Caenorhabditis elegans CELE_F40A3.6, Uncharacterized protein

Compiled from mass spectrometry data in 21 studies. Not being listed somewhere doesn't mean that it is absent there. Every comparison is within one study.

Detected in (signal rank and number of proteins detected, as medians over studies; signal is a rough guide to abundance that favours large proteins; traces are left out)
- whole organism; rank 1200 of 4100 (6 studies, 800 to 3200)
- whole body; rank 1400 of 5100 (4 studies, 830 to 1800)
- whole animal; rank 1500 of 5000 (3 studies, 1200 to 1600)
- adult worm; rank 1400 of 2100 (1 study)
- young adult; rank 2500 of 5200 (2 studies, 2200 to 2700)

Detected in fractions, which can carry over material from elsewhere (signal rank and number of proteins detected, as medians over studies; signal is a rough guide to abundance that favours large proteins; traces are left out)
- whole animal, insoluble fraction; rank 1100 of 3900 (1 study)

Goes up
- whole L1 larvae of Caenorhabditis elegans lin-52(n771) mutants; UV-B (60 mJ/cm2, 6 h) vs mock treatment: 1.5× (n=5)
- whole adult C. elegans worms; daf-2(e1370) vs wild type, both at day 15 of adulthood: 2× (n=4)

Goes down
- insoluble protein aggregates from Caenorhabditis elegans; day 6 vs day 0, wild type: 38× (n=3)
- whole Caenorhabditis elegans worms; ufd-3 mutant vs wild type: 1.8× (n=3)
- whole adult C. elegans worms; day 15 vs day 1 of adulthood, wild type: 1.8× (n=4)

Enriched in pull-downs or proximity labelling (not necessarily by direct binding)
- GFP-Trap pull-downs from Caenorhabditis elegans; GCN-1 pull-down vs N2 control: 3.6× (n=3)
- streptavidin pull-downs of biotinylated proteins from whole Caenorhabditis elegans animals; DAF-16::TurboID pull-down vs control line pull-down, wild-type background: 720× (n=3)
- streptavidin pull-downs of biotinylated proteins from whole Caenorhabditis elegans animals; DAF-16::TurboID pull-down in daf-2(e1370) vs control line pull-down: 600× (n=3)
- TurboID proximity-labelling pull-downs from adult Caenorhabditis elegans; TurboID::PRG-1 pull-down vs TurboID::PIE-1 3'UTR control: 8.9× (n=3)
- TurboID proximity-labelling pull-downs from adult Caenorhabditis elegans; TurboID::NPP-14 pull-down vs TurboID::PIE-1 3'UTR control: 19× (n=3)
- streptavidin pull-downs from whole-worm lysates of Caenorhabditis elegans; SUTU-7::TurboID pull-down vs rab-3 promoter TurboID control pull-down: 51× (n=3)